# CG1416 (CG1416, isoform A) in Drosophila melanogaster

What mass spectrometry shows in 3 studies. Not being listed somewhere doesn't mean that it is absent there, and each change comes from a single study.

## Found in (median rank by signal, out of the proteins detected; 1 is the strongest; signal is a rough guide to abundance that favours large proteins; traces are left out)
- S2R+ cells [#200 of 4200 (1 study)]
- whole body [#980 of 3100 (1 study)]

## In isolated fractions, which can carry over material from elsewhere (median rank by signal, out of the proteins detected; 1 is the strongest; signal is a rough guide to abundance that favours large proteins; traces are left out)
- S2 cells, lipid droplets [#740 of 4100 (1 study)]